Protein abundance in single human HEK293 cells [1-384 of 1539]

Individual HEK293 cells, a widely used human embryonic kidney-derived cell line, were isolated and their proteins measured one cell at a time by data-independent acquisition mass spectrometry. The cells were part of a pulsed SILAC experiment, in which a switch to medium containing heavy lysine and arginine lets newly made protein be told apart from older protein. This page ranks proteins by their share of the total protein signal measured within single cells.

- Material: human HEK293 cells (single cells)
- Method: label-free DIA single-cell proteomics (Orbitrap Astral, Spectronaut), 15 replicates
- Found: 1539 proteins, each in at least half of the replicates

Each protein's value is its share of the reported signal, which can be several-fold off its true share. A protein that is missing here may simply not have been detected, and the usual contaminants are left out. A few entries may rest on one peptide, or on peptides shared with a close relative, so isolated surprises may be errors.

- H4C1 [5.4%]
- CYCS [2.8%]
- H2AC4/H2AC11/H2AC7/… [2.5%]
- H2BC12/H2BC12L/H2BC5/… [2.2%]
- EEF1A1 [1.7%]
- TMA7B/TMA7 [1.4%]
- H3C1 [1.3%]
- HSP90AB1 [1.3%]
- H1-4 [1.2%]
- RPS3A [1.2%]
- EDF1 [1.1%]
- ACTB [1.1%]
- H1-2 [0.88%]
- ENO2 [0.8%]
- H2BC26 [0.68%]
- ENO1 [0.62%]
- EEF2 [0.6%]
- HNRNPA2B1 [0.58%]
- PTMA [0.53%]
- PPIA [0.53%]
- TUBA1B [0.52%]
- HSPA8 [0.52%]
- HSPA1A/HSPA1B [0.5%]
- H3-7 [0.48%]
- PDLIM1 [0.44%]
- LDHB [0.44%]
- PABPC1 [0.43%]
- TUBB4B [0.43%]
- UBB/UBC/RPS27A/… [0.43%]
- EIF4A1 [0.4%]
- PFN1 [0.39%]
- HNRNPA1 [0.39%]
- HSP90AA1 [0.38%]
- NUCKS1 [0.38%]
- NCL [0.38%]
- TUBA4B [0.38%]
- PRDX1 [0.37%]
- HNRNPCL3/HNRNPCL1/HNRNPCL4 [0.37%]
- SLC25A5 [0.34%]
- EEF1G [0.34%]
- RAN [0.32%]
- HNRNPU [0.31%]
- HMGN2 [0.3%]
- RPS8 [0.29%]
- RPS3 [0.29%]
- HNRNPC [0.27%]
- ENO3 [0.27%]
- LDHA [0.26%]
- TUBB [0.25%]
- CFL1 [0.25%]
- GAPDH [0.25%]
- HSPD1 [0.25%]
- PKM [0.25%]
- RPL7 [0.25%]
- TXN [0.24%]
- ALDOA [0.24%]
- CALM1/CALM2/CALM3 [0.24%]
- NME2 [0.23%]
- RPS9 [0.23%]
- ACTA2 [0.23%]
- H1-3 [0.23%]
- RPS13 [0.22%]
- RPL6 [0.22%]
- RPS25 [0.22%]
- RPS16 [0.22%]
- RPS27 [0.22%]
- HNRNPK [0.21%]
- RPL26L1 [0.21%]
- RPL18 [0.21%]
- RPL12 [0.21%]
- RPL14 [0.21%]
- VIM [0.2%]
- EEF1B2 [0.2%]
- RPL4 [0.2%]
- HMGN1 [0.2%]
- RPL13 [0.2%]
- RPL35 [0.19%]
- RPS19 [0.19%]
- HSPE1 [0.19%]
- RPL27 [0.18%]
- RPLP1 [0.18%]
- PTBP1 [0.18%]
- RPSA [0.18%]
- RPLP2 [0.18%]
- ATP5F1B [0.18%]
- FAU [0.18%]
- CA2 [0.18%]
- RPS7 [0.17%]
- RPS6 [0.17%]
- EIF5A [0.17%]
- PDAP1 [0.17%]
- RPLP0 [0.17%]
- RPS4X [0.17%]
- RPL22 [0.17%]
- NPM1 [0.17%]
- CCT8 [0.17%]
- CKB [0.17%]
- ATP5F1A [0.17%]
- SUMO2 [0.17%]
- EEF1D [0.17%]
- EFTUD2 [0.16%]
- RPS18 [0.16%]
- PHGDH [0.16%]
- HNRNPDL [0.16%]
- C1QBP [0.16%]
- RPS28 [0.16%]
- RPL38 [0.15%]
- RPS23 [0.15%]
- RPL34 [0.15%]
- RPL9 [0.14%]
- RPL7A [0.14%]
- RPS26 [0.14%]
- RPL27A [0.14%]
- YWHAZ [0.14%]
- HNRNPA3 [0.14%]
- DDX39A [0.14%]
- RPS10 [0.14%]
- HSP90B1 [0.14%]
- PARP1 [0.14%]
- FABP5 [0.14%]
- TUBB2A [0.14%]
- NONO [0.14%]
- CALR [0.13%]
- H2AZ1/H2AZ2 [0.13%]
- RAB15 [0.13%]
- PGK1 [0.13%]
- MDH2 [0.13%]
- ANP32A [0.13%]
- RPS15A [0.13%]
- HNRNPD [0.13%]
- PRDX6 [0.13%]
- RPS2 [0.13%]
- HMGB1 [0.13%]
- RPL23A [0.13%]
- VDAC2 [0.13%]
- RPL13A [0.13%]
- YWHAE [0.13%]
- HNRNPM [0.13%]
- RPS11 [0.13%]
- CCT3 [0.12%]
- RPL29 [0.12%]
- SET [0.12%]
- RPL31 [0.12%]
- BANF1 [0.12%]
- RPS14 [0.12%]
- PRDX3 [0.12%]
- MIF [0.12%]
- TPM3 [0.12%]
- CCT2 [0.12%]
- PRDX2 [0.12%]
- XRCC5 [0.12%]
- FASN [0.11%]
- CCT7 [0.11%]
- HSPA9 [0.11%]
- H2AC20/H2AC18 [0.11%]
- STIP1 [0.11%]
- ARF1 [0.11%]
- FH [0.11%]
- RACK1 [0.11%]
- HSPA5 [0.11%]
- DHX9 [0.11%]
- RPS17 [0.11%]
- FUS [0.11%]
- SLC25A6 [0.11%]
- SRSF3 [0.11%]
- ANXA5 [0.1%]
- DNAH8 [0.1%]
- ELAVL1 [0.1%]
- XRCC6 [0.1%]
- RPS24 [0.1%]
- SLC25A4 [0.1%]
- RPS12 [0.1%]
- CCT4 [0.1%]
- PAICS [0.1%]
- RPS20 [0.098%]
- DDX5 [0.098%]
- PHB1 [0.097%]
- HNRNPR [0.097%]
- TPI1 [0.096%]
- PDIA3 [0.096%]
- CFAP298 [0.095%]
- ST13 [0.094%]
- PARK7 [0.094%]
- SRSF4 [0.093%]
- CCT6A [0.093%]
- PCBP2 [0.093%]
- RPL11 [0.092%]
- PPIB [0.092%]
- RANBP1 [0.092%]
- CCT5 [0.091%]
- NAP1L1 [0.091%]
- CS [0.09%]
- RPL17 [0.09%]
- RPL10A [0.09%]
- MYH7 [0.089%]
- MACROH2A1 [0.089%]
- SFPQ [0.089%]
- MANF [0.088%]
- DDX21 [0.088%]
- H2AC21 [0.088%]
- SRSF1 [0.088%]
- TCP1 [0.087%]
- RPL23 [0.087%]
- SSB [0.086%]
- MDH1 [0.086%]
- SRSF2 [0.086%]
- PHB2 [0.086%]
- PCNA [0.085%]
- RPL3 [0.085%]
- EMILIN1 [0.085%]
- RBMX [0.084%]
- CLTC [0.084%]
- RPL18A [0.084%]
- AHCY [0.082%]
- PTBP2 [0.082%]
- PDIA6 [0.082%]
- GBF1 [0.081%]
- HNRNPH1 [0.081%]
- KPNB1 [0.081%]
- RPL15 [0.08%]
- RPL24 [0.08%]
- SLC25A3 [0.08%]
- YBX1 [0.078%]
- U2AF2 [0.078%]
- MRPL21 [0.078%]
- SNRPD3 [0.076%]
- GLO1 [0.075%]
- RRP15 [0.075%]
- PA2G4 [0.074%]
- GANAB [0.074%]
- KHDRBS1 [0.074%]
- ACLY [0.073%]
- RAB1B [0.073%]
- P4HB [0.073%]
- UBA1 [0.073%]
- RBBP7 [0.072%]
- PTGES3 [0.072%]
- SUB1 [0.072%]
- RPL35A [0.072%]
- TALDO1 [0.071%]
- PLS3 [0.07%]
- TUBB3 [0.07%]
- CKAP5 [0.069%]
- TRIM28 [0.069%]
- ERH [0.069%]
- PIN4 [0.068%]
- SERBP1 [0.068%]
- CSTB [0.068%]
- YWHAB [0.067%]
- FKBP3 [0.067%]
- IPO5 [0.067%]
- PPA1 [0.066%]
- NME1 [0.065%]
- LRRC59 [0.065%]
- TBCA [0.065%]
- PSMA7 [0.065%]
- RDX [0.065%]
- ILF2 [0.065%]
- IGSF9 [0.064%]
- RPL39/RPL39P5 [0.064%]
- GDI2 [0.062%]
- SND1 [0.062%]
- CANX [0.062%]
- RPL8 [0.062%]
- RCC1 [0.061%]
- KHSRP [0.06%]
- SHMT2 [0.06%]
- TKT [0.059%]
- HSPA4 [0.059%]
- DDX3X [0.059%]
- FKBP4 [0.059%]
- ALYREF [0.059%]
- TKTL2 [0.059%]
- DDX39B [0.059%]
- RCC2 [0.058%]
- HMGB2 [0.058%]
- SNRNP70 [0.058%]
- RPL5 [0.058%]
- PGAM1 [0.058%]
- PSMA1 [0.057%]
- HNRNPA0 [0.057%]
- SNRPB/SNRPN [0.057%]
- PPP2R1A [0.057%]
- RPL19 [0.057%]
- FUBP1 [0.057%]
- ILF3 [0.057%]
- RPL21 [0.056%]
- HMGB3 [0.056%]
- DDB1 [0.056%]
- TUBAL3 [0.055%]
- PSMB6 [0.055%]
- SYNCRIP [0.055%]
- EIF4H [0.055%]
- G3BP1 [0.055%]
- MTHFD1 [0.055%]
- SSRP1 [0.054%]
- NACA [0.054%]
- TRAP1 [0.054%]
- MRPL12 [0.054%]
- ARHGDIA [0.054%]
- PRMT1 [0.054%]
- SNRPE [0.054%]
- ANP32E [0.053%]
- PSME3 [0.052%]
- PCBP1 [0.052%]
- ANXA2 [0.052%]
- COX7A2 [0.052%]
- ATIC [0.051%]
- GOT2 [0.051%]
- CAPZA1 [0.051%]
- HNRNPAB [0.051%]
- RPS5 [0.051%]
- SRSF7 [0.051%]
- SAR1B [0.051%]
- STMN1 [0.05%]
- PSAT1 [0.05%]
- HPRT1 [0.05%]
- HDGF [0.05%]
- GLRX3 [0.05%]
- IMPDH2 [0.049%]
- NASP [0.049%]
- CTSD [0.049%]
- APRT [0.049%]
- TUFM [0.049%]
- EIF4A3 [0.049%]
- PSMA4 [0.048%]
- YWHAQ [0.048%]
- SFXN1 [0.048%]
- GPI [0.048%]
- PDIA4 [0.047%]
- EIF6 [0.047%]
- SARNP [0.047%]
- RPL28 [0.047%]
- TMEM109 [0.047%]
- ANP32B [0.046%]
- FKBP1A [0.046%]
- ESD [0.046%]
- RPS27L [0.046%]
- SNRPD2 [0.046%]
- DARS1 [0.046%]
- UBE2V1 [0.046%]
- HINT1 [0.045%]
- FBL [0.045%]
- PEBP1 [0.045%]
- GSTO1 [0.044%]
- UBE2N [0.044%]
- VCP [0.044%]
- CALU [0.044%]
- RSL1D1 [0.043%]
- MYL6 [0.043%]
- GSTP1 [0.043%]
- RPL37A [0.043%]
- PGRMC1 [0.043%]
- RUVBL1 [0.043%]
- DDX17 [0.043%]
- UCHL1 [0.042%]
- HNRNPF [0.042%]
- CAP1 [0.042%]
- MATR3 [0.042%]
- BSG [0.042%]
- DDOST [0.042%]
- COX5A [0.042%]
- COX5B [0.041%]
- MYH10 [0.041%]
- NEDD8 [0.041%]
- ATP5MF [0.041%]
- RPN1 [0.041%]
- EIF3B [0.041%]
- PRPF19 [0.041%]
- EIF3L [0.041%]
- MAGOHB [0.041%]
- SRM [0.04%]
- UBE2D3 [0.04%]
- HNRNPL [0.04%]
- CLIC1 [0.04%]
- TMPO [0.04%]
- MAPRE1 [0.04%]
- RAB7A [0.04%]
- SF3B3 [0.04%]
- PGD [0.04%]
- KRT7 [0.04%]
- TRA2B [0.04%]
- RPL30 [0.039%]
- ATP5PB [0.039%]

Core and linker histones lead the list, followed by translation elongation factors, ribosomal proteins, HSP90 and HSP70-family chaperones, tubulins, actin and glycolytic enzymes such as alpha-enolase, as expected for rapidly dividing cultured cells. Values are each protein's share of the total measured intensity, not absolute amounts. Single-cell measurements cover fewer proteins than bulk analyses, and identifications of scarce proteins are less certain.